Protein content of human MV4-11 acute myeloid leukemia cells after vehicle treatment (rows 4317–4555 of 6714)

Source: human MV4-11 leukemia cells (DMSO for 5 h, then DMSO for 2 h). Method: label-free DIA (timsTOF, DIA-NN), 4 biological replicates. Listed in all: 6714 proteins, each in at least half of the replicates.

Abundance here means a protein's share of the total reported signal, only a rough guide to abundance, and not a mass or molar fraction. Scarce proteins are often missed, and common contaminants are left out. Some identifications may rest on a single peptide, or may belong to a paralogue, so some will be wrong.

PITHD1 (PITH domain-containing protein 1) [Q9GZP4]: 24 ppm; TRIM16 (Tripartite motif-containing protein 16) [O95361]: 24 ppm; JMJD8 (JmjC domain-containing protein 8) [Q96S16]: 24 ppm; SETMAR (Histone-lysine N-methyltransferase SETMAR) [Q53H47]: 24 ppm; MSI2 (RNA-binding protein Musashi homolog 2) [Q96DH6]: 24 ppm; ISCA2 (Iron-sulfur cluster assembly 2 homolog, mitochondrial) [Q86U28]: 24 ppm; FANCI (Fanconi anemia group I protein) [Q9NVI1]: 24 ppm; PAK1 (Serine/threonine-protein kinase PAK 1) [Q13153]: 24 ppm; FAM241A (Uncharacterized protein FAM241A) [Q8N8J7]: 24 ppm; MSH3 (DNA mismatch repair protein Msh3) [P20585]: 24 ppm; MMTAG2 (Multiple myeloma tumor-associated protein 2) [Q9BU76]: 24 ppm; CYB5R4 (Cytochrome b5 reductase 4) [Q7L1T6]: 24 ppm.
ODF2 (Outer dense fiber protein 2) [Q5BJF6]: 24 ppm; FCHSD2 (F-BAR and double SH3 domains protein 2) [O94868]: 24 ppm; NRBP1 (Nuclear receptor-binding protein) [Q9UHY1]: 24 ppm; VRK2 (Serine/threonine-protein kinase VRK2) [Q86Y07]: 24 ppm; ULK3 (Serine/threonine-protein kinase ULK3) [Q6PHR2]: 24 ppm; TAF4 (Transcription initiation factor TFIID subunit 4) [O00268]: 24 ppm; PPOX (Protoporphyrinogen oxidase) [P50336]: 24 ppm; NAXD (ATP-dependent (S)-NAD(P)H-hydrate dehydratase) [Q8IW45]: 24 ppm; CNNM3 (Metal transporter CNNM3) [Q8NE01]: 24 ppm; NPM3 (Nucleoplasmin-3) [O75607]: 24 ppm; URM1 (Ubiquitin-related modifier 1) [Q9BTM9]: 24 ppm; RAB22A (Ras-related protein Rab-22A) [Q9UL26]: 24 ppm.
PSAP (Prosaposin) [P07602]: 24 ppm; OFD1 (Centriole and centriolar satellite protein OFD1) [O75665]: 24 ppm; DIAPH3 (Protein diaphanous homolog 3) [Q9NSV4]: 24 ppm; MTMR9 (Myotubularin-related protein 9) [Q96QG7]: 24 ppm; FGL2 (Fibroleukin) [Q14314]: 24 ppm; DCP1B (mRNA-decapping enzyme 1B) [Q8IZD4]: 24 ppm; UTP11 (Probable U3 small nucleolar RNA-associated protein 11) [Q9Y3A2]: 24 ppm; RASSF5 (Ras association domain-containing protein 5) [Q8WWW0]: 24 ppm; POGLUT3 (Protein O-glucosyltransferase 3) [Q7Z4H8]: 24 ppm; NCAPH2 (Condensin-2 complex subunit H2) [Q6IBW4]: 24 ppm; RBBP6 (E3 ubiquitin-protein ligase RBBP6) [Q7Z6E9]: 24 ppm; GCAT (2-amino-3-ketobutyrate coenzyme A ligase, mitochondrial) [O75600]: 24 ppm.
NKAP (NF-kappa-B-activating protein) [Q8N5F7]: 24 ppm; PUM2 (Pumilio homolog 2) [Q8TB72]: 24 ppm; TRMT61A (tRNA (adenine(58)-N(1))-methyltransferase catalytic subunit TRMT61A) [Q96FX7]: 24 ppm; GPR89A/GPR89B (Golgi pH regulator A) [B7ZAQ6]: 24 ppm; LACTB (Serine beta-lactamase-like protein LACTB, mitochondrial) [P83111]: 24 ppm; MRPS35 (Small ribosomal subunit protein mS35) [P82673]: 24 ppm; CRELD2 (Protein disulfide isomerase CRELD2) [Q6UXH1]: 24 ppm; PTPMT1 (Phosphatidylglycerophosphatase and protein-tyrosine phosphatase 1) [Q8WUK0]: 24 ppm; FBXL6 (F-box/LRR-repeat protein 6) [Q8N531]: 24 ppm; SPTY2D1 (Protein SPT2 homolog) [Q68D10]: 24 ppm; LMF2 (Lipase maturation factor 2) [Q9BU23]: 24 ppm; STX16 (Syntaxin-16) [O14662]: 24 ppm.
VPS41 (Vacuolar protein sorting-associated protein 41 homolog) [P49754]: 24 ppm; HECTD1 (E3 ubiquitin-protein ligase HECTD1) [Q9ULT8]: 24 ppm; GTPBP10 (GTP-binding protein 10) [A4D1E9]: 24 ppm; MTR (Methionine synthase) [Q99707]: 24 ppm; STXBP1 (Syntaxin-binding protein 1) [P61764]: 24 ppm; CAMK1 (Calcium/calmodulin-dependent protein kinase type 1) [Q14012]: 24 ppm; PEX1 (Peroxisomal ATPase PEX1) [O43933]: 24 ppm; COG6 (Conserved oligomeric Golgi complex subunit 6) [Q9Y2V7]: 24 ppm; GNG10 (Guanine nucleotide-binding protein G(I)/G(S)/G(O) subunit gamma-10) [P50151]: 24 ppm; CHCHD1 (Small ribosomal subunit protein mS37) [Q96BP2]: 24 ppm; PSMB10 (Proteasome subunit beta type-10) [P40306]: 24 ppm; SPG11 (Spatacsin) [Q96JI7]: 24 ppm.
MMAA (Methylmalonic aciduria type A protein, mitochondrial) [Q8IVH4]: 24 ppm; CHST14 (Carbohydrate sulfotransferase 14) [Q8NCH0]: 24 ppm; GATD1 (Glutamine amidotransferase-like class 1 domain-containing protein 1) [Q8NB37]: 23 ppm; FLAD1 (FAD synthase) [Q8NFF5]: 23 ppm; TFB1M (Dimethyladenosine transferase 1, mitochondrial) [Q8WVM0]: 23 ppm; AGO1 (Protein argonaute-1) [Q9UL18]: 23 ppm; MED29 (Mediator of RNA polymerase II transcription subunit 29) [Q9NX70]: 23 ppm; PTPN18 (Tyrosine-protein phosphatase non-receptor type 18) [Q99952]: 23 ppm; PDK1 ([Pyruvate dehydrogenase (acetyl-transferring)] kinase isozyme 1, mitochondrial) [Q15118]: 23 ppm; AGL (Glycogen debranching enzyme) [P35573]: 23 ppm; RBBP9 (Serine hydrolase RBBP9) [O75884]: 23 ppm; TWF1 (Twinfilin-1) [Q12792]: 23 ppm.
MGLL (Monoglyceride lipase) [Q99685]: 23 ppm; ZWINT (Outer kinetochore KNL1 complex subunit ZWINT) [O95229]: 23 ppm; FHIP2A (FHF complex subunit HOOK interacting protein 2A) [Q5W0V3]: 23 ppm; GSKIP (GSK3B-interacting protein) [Q9P0R6]: 23 ppm; HIF1AN (Hypoxia-inducible factor 1-alpha inhibitor) [Q9NWT6]: 23 ppm; FUT4 (Alpha-(1,3)-fucosyltransferase 4) [P22083]: 23 ppm; ADAM15 (Disintegrin and metalloproteinase domain-containing protein 15) [Q13444]: 23 ppm; MRPS6 (Small ribosomal subunit protein bS6m) [P82932]: 23 ppm; TEC (Tyrosine-protein kinase Tec) [P42680]: 23 ppm; FOXK2 (Forkhead box protein K2) [Q01167]: 23 ppm; CENPH (Centromere protein H) [Q9H3R5]: 23 ppm; WDR44 (WD repeat-containing protein 44) [Q5JSH3]: 23 ppm.
KDM1B (Lysine-specific histone demethylase 2) [Q8NB78]: 23 ppm; PRKCA (Protein kinase C alpha type) [P17252]: 23 ppm; C16orf54 (Transmembrane protein C16orf54) [Q6UWD8]: 23 ppm; GCC1 (GRIP and coiled-coil domain-containing protein 1) [Q96CN9]: 23 ppm; MARF1 (Meiosis regulator and mRNA stability factor 1) [Q9Y4F3]: 23 ppm; EHMT1 (Histone-lysine N-methyltransferase EHMT1) [Q9H9B1]: 23 ppm; GTSF1 (Gametocyte-specific factor 1) [Q8WW33]: 23 ppm; POLE (DNA polymerase epsilon catalytic subunit A) [Q07864]: 23 ppm; MBD2 (Methyl-CpG-binding domain protein 2) [Q9UBB5]: 23 ppm; FUT8 (Alpha-(1,6)-fucosyltransferase) [Q9BYC5]: 23 ppm; P2RY8 (S-geranylgeranyl-glutathione receptor P2RY8) [Q86VZ1]: 23 ppm; PAN3 (PAN2-PAN3 deadenylation complex subunit PAN3) [Q58A45]: 23 ppm.
TYW1 (S-adenosyl-L-methionine-dependent tRNA 4-demethylwyosine synthase TYW1) [Q9NV66]: 23 ppm; PTPN9 (Tyrosine-protein phosphatase non-receptor type 9) [P43378]: 23 ppm; SUPT3H (Transcription initiation protein SPT3 homolog) [O75486]: 23 ppm; MARK2 (Serine/threonine-protein kinase MARK2) [Q7KZI7]: 23 ppm; TADA2B (Transcriptional adapter 2-beta) [Q86TJ2]: 23 ppm; NDUFB7 (NADH dehydrogenase [ubiquinone] 1 beta subcomplex subunit 7) [P17568]: 23 ppm; LDLRAP1 (Low density lipoprotein receptor adapter protein 1) [Q5SW96]: 23 ppm; MRPL49 (Large ribosomal subunit protein mL49) [Q13405]: 23 ppm; TOP3A (DNA topoisomerase 3-alpha) [Q13472]: 23 ppm; RBM15B (Putative RNA-binding protein 15B) [Q8NDT2]: 23 ppm; RICTOR (Rapamycin-insensitive companion of mTOR) [Q6R327]: 23 ppm; L2HGDH (L-2-hydroxyglutarate dehydrogenase, mitochondrial) [Q9H9P8]: 23 ppm.
CYP2S1 (Cytochrome P450 2S1) [Q96SQ9]: 23 ppm, found in 3 of 4; PLEKHO2 (Pleckstrin homology domain-containing family O member 2) [Q8TD55]: 23 ppm; ALKBH5 (RNA demethylase ALKBH5) [Q6P6C2]: 23 ppm; COQ8B (Atypical kinase COQ8B, mitochondrial) [Q96D53]: 23 ppm; TMF1 (TATA element modulatory factor) [P82094]: 23 ppm; NUDT18 (8-oxo-dGDP phosphatase NUDT18) [Q6ZVK8]: 23 ppm; ATG101 (Autophagy-related protein 101) [Q9BSB4]: 23 ppm; SMCR8 (Guanine nucleotide exchange protein SMCR8) [Q8TEV9]: 23 ppm; SNRPF (Small nuclear ribonucleoprotein F) [P62306]: 23 ppm; PBX2 (Pre-B-cell leukemia transcription factor 2) [P40425]: 23 ppm; MFSD3 (Major facilitator superfamily domain-containing protein 3) [Q96ES6]: 23 ppm; OXSM (3-oxoacyl-[acyl-carrier-protein] synthase, mitochondrial) [Q9NWU1]: 23 ppm.
MACIR (Macrophage immunometabolism regulator) [Q96GV9]: 23 ppm, found in 2 of 4; DDA1 (DET1- and DDB1-associated protein 1) [Q9BW61]: 23 ppm; VHL (von Hippel-Lindau disease tumor suppressor) [P40337]: 23 ppm; MLST8 (Target of rapamycin complex subunit LST8) [Q9BVC4]: 23 ppm; BCR (Breakpoint cluster region protein) [P11274]: 23 ppm; UBR2 (E3 ubiquitin-protein ligase UBR2) [Q8IWV8]: 23 ppm; VPS28 (Vacuolar protein sorting-associated protein 28 homolog) [Q9UK41]: 23 ppm; NDC80 (Kinetochore protein NDC80 homolog) [O14777]: 23 ppm; GTF2H1 (General transcription factor IIH subunit 1) [P32780]: 23 ppm; MRPS9 (Small ribosomal subunit protein uS9m) [P82933]: 23 ppm; PPFIA1 (Liprin-alpha-1) [Q13136]: 23 ppm; COA6 (Cytochrome c oxidase assembly factor 6 homolog) [Q5JTJ3]: 23 ppm.
MSRB2 (Methionine-R-sulfoxide reductase B2, mitochondrial) [Q9Y3D2]: 23 ppm; FRMD8 (FERM domain-containing protein 8) [Q9BZ67]: 23 ppm; BAZ2A (Bromodomain adjacent to zinc finger domain protein 2A) [Q9UIF9]: 23 ppm; TASOR (Protein TASOR) [Q9UK61]: 22 ppm; AKT1S1 (Proline-rich AKT1 substrate 1) [Q96B36]: 22 ppm; MTERF3 (Transcription termination factor 3, mitochondrial) [Q96E29]: 22 ppm; KDELR1 (ER lumen protein-retaining receptor 1) [P24390]: 22 ppm; YRDC (Threonylcarbamoyl-AMP synthase) [Q86U90]: 22 ppm; TARBP2 (RISC-loading complex subunit TARBP2) [Q15633]: 22 ppm; CMIP (C-Maf-inducing protein) [Q8IY22]: 22 ppm; ZNFX1 (NFX1-type zinc finger-containing protein 1) [Q9P2E3]: 22 ppm; SELENOK (Selenoprotein K) [Q9Y6D0]: 22 ppm.
GTF3C2 (General transcription factor 3C polypeptide 2) [Q8WUA4]: 22 ppm; ATAD1 (Outer mitochondrial transmembrane helix translocase) [Q8NBU5]: 22 ppm; DPH7 (Diphthine methyltransferase) [Q9BTV6]: 22 ppm; DEPTOR (DEP domain-containing mTOR-interacting protein) [Q8TB45]: 22 ppm; PSMD10 (26S proteasome non-ATPase regulatory subunit 10) [O75832]: 22 ppm; TRAF6 (TNF receptor-associated factor 6) [Q9Y4K3]: 22 ppm; GAN (Gigaxonin) [Q9H2C0]: 22 ppm; CIT (Citron Rho-interacting kinase) [O14578]: 22 ppm; PPP4R3B (Serine/threonine-protein phosphatase 4 regulatory subunit 3B) [Q5MIZ7]: 22 ppm; HEATR5B (HEAT repeat-containing protein 5B) [Q9P2D3]: 22 ppm; CLCN6 (H(+)/Cl(-) exchange transporter 6) [P51797]: 22 ppm; PIEZO1 (Piezo-type mechanosensitive ion channel component 1) [Q92508]: 22 ppm.
CCNY (Cyclin-Y) [Q8ND76]: 22 ppm; ENG (Endoglin) [P17813]: 22 ppm; ARID1B (AT-rich interactive domain-containing protein 1B) [Q8NFD5]: 22 ppm; CYB561D2 (Transmembrane reductase CYB561D2) [O14569]: 22 ppm; PCNT (Pericentrin) [O95613]: 22 ppm; GFI1 (Zinc finger protein Gfi-1) [Q99684]: 22 ppm; FGFR1OP2 (FGFR1 oncogene partner 2) [Q9NVK5]: 22 ppm; MBD3 (Methyl-CpG-binding domain protein 3) [O95983]: 22 ppm; SFSWAP (Splicing factor, suppressor of white-apricot homolog) [Q12872]: 22 ppm; GOPC (Golgi-associated PDZ and coiled-coil motif-containing protein) [Q9HD26]: 22 ppm; UCKL1 (Uridine-cytidine kinase-like 1) [Q9NWZ5]: 22 ppm; NECTIN2 (Nectin-2) [Q92692]: 22 ppm.
RNF24 (RING finger protein 24) [Q9Y225]: 22 ppm; MAPK4 (Mitogen-activated protein kinase 4) [P31152]: 22 ppm; NMD3 (60S ribosomal export protein NMD3) [Q96D46]: 22 ppm; CDC34 (Ubiquitin-conjugating enzyme E2 R1) [P49427]: 22 ppm; CIAO3 (Cytosolic iron-sulfur assembly component 3) [Q9H6Q4]: 22 ppm; INPP1 (Inositol polyphosphate 1-phosphatase) [P49441]: 22 ppm; RABL2A/RABL2B (Rab-like protein 2A) [Q9UBK7]: 22 ppm; COMMD9 (COMM domain-containing protein 9) [Q9P000]: 22 ppm; BLOC1S3 (Biogenesis of lysosome-related organelles complex 1 subunit 3) [Q6QNY0]: 22 ppm; SLC66A2 (Solute carrier family 66 member 2) [Q8N2U9]: 22 ppm; HYCC1 (Hyccin) [Q9BYI3]: 22 ppm; USP3 (Ubiquitin carboxyl-terminal hydrolase 3) [Q9Y6I4]: 22 ppm.
SYNJ1 (Synaptojanin-1) [O43426]: 22 ppm; WDR45B (WD repeat domain phosphoinositide-interacting protein 3) [Q5MNZ6]: 22 ppm; CFAP298 (Cilia- and flagella-associated protein 298) [P57076]: 22 ppm; EPB41 (Protein 4.1) [P11171]: 22 ppm; MYO5A (Unconventional myosin-Va) [Q9Y4I1]: 22 ppm; LYRM2 (LYR motif-containing protein 2) [Q9NU23]: 22 ppm; SLC39A3 (Zinc transporter ZIP3) [Q9BRY0]: 22 ppm; RAB43 (Ras-related protein Rab-43) [Q86YS6]: 22 ppm; CTDNEP1 (CTD nuclear envelope phosphatase 1) [O95476]: 22 ppm; BPTF (Nucleosome-remodeling factor subunit BPTF) [Q12830]: 22 ppm; RASA3 (Ras GTPase-activating protein 3) [Q14644]: 22 ppm; ZKSCAN1 (Zinc finger protein with KRAB and SCAN domains 1) [P17029]: 22 ppm.
NT5C3A (Cytosolic 5'-nucleotidase 3A) [Q9H0P0]: 22 ppm; IPO13 (Importin-13) [O94829]: 22 ppm; RABEPK (Rab9 effector protein with kelch motifs) [Q7Z6M1]: 22 ppm; NBEAL2 (Neurobeachin-like protein 2) [Q6ZNJ1]: 22 ppm; TYROBP (TYRO protein tyrosine kinase-binding protein) [O43914]: 22 ppm; KDM3A (Lysine-specific demethylase 3A) [Q9Y4C1]: 22 ppm; SMG6 (Telomerase-binding protein EST1A) [Q86US8]: 22 ppm; KIAA1143 (Uncharacterized protein KIAA1143) [Q96AT1]: 22 ppm; XXYLT1 (Xyloside xylosyltransferase 1) [Q8NBI6]: 22 ppm; SLC31A1 (High affinity copper uptake protein 1) [O15431]: 22 ppm; THEM4 (Acyl-coenzyme A thioesterase THEM4) [Q5T1C6]: 22 ppm; MED12 (Mediator of RNA polymerase II transcription subunit 12) [Q93074]: 22 ppm.
ATP11B (Phospholipid-transporting ATPase IF) [Q9Y2G3]: 22 ppm; GOSR2 (Golgi SNAP receptor complex member 2) [O14653]: 22 ppm; METTL5 (rRNA N(6)-adenosine-methyltransferase METTL5) [Q9NRN9]: 22 ppm; EPB41L2 (Band 4.1-like protein 2) [O43491]: 22 ppm; NME6 (Nucleoside diphosphate kinase 6) [O75414]: 22 ppm; RRP7A (Ribosomal RNA-processing protein 7 homolog A) [Q9Y3A4]: 22 ppm; STK3 (Serine/threonine-protein kinase 3) [Q13188]: 22 ppm; CHPF2 (Chondroitin sulfate glucuronyltransferase) [Q9P2E5]: 22 ppm; BAG1 (BAG family molecular chaperone regulator 1) [Q99933]: 22 ppm; KDM6A (Lysine-specific demethylase 6A) [O15550]: 22 ppm; HERC5 (E3 ISG15--protein ligase HERC5) [Q9UII4]: 22 ppm; FLOT1 (Flotillin-1) [O75955]: 22 ppm.
METTL14 (N(6)-adenosine-methyltransferase non-catalytic subunit METTL14) [Q9HCE5]: 22 ppm; ERCC2 (General transcription and DNA repair factor IIH helicase subunit XPD) [P18074]: 22 ppm; GPS2 (G protein pathway suppressor 2) [Q13227]: 22 ppm; THUMPD2 (U6 snRNA (guanine-N(2))-methyltransferase THUMPD2) [Q9BTF0]: 22 ppm; ARR3 (Arrestin-C) [P36575]: 22 ppm; ANKLE2 (Ankyrin repeat and LEM domain-containing protein 2) [Q86XL3]: 22 ppm; HSPG2 (Basement membrane-specific heparan sulfate proteoglycan core protein) [P98160]: 22 ppm; RNF214 (RING finger protein 214) [Q8ND24]: 22 ppm; CEP97 (Centrosomal protein of 97 kDa) [Q8IW35]: 22 ppm; ARB2A (Cotranscriptional regulator ARB2A) [Q8WUF8]: 22 ppm; TNS3 (Tensin-3) [Q68CZ2]: 22 ppm; TAF2 (Transcription initiation factor TFIID subunit 2) [Q6P1X5]: 22 ppm.
PURB (Transcriptional regulator protein Pur-beta) [Q96QR8]: 22 ppm; RAB3GAP1 (Rab3 GTPase-activating protein catalytic subunit) [Q15042]: 22 ppm; COL2A1 (Collagen alpha-1(II) chain) [P02458]: 22 ppm; PC (Pyruvate carboxylase, mitochondrial) [P11498]: 22 ppm; LCMT2 (tRNA wybutosine-synthesizing protein 4) [O60294]: 21 ppm; PLIN2 (Perilipin-2) [Q99541]: 21 ppm; MPZL1 (Myelin protein zero-like protein 1) [O95297]: 21 ppm; ERN1 (Serine/threonine-protein kinase/endoribonuclease IRE1) [O75460]: 21 ppm; UBAP1 (Ubiquitin-associated protein 1) [Q9NZ09]: 21 ppm; PHF2 (Lysine-specific demethylase PHF2) [O75151]: 21 ppm; TRPC4 (Short transient receptor potential channel 4) [Q9UBN4]: 21 ppm, found in 3 of 4.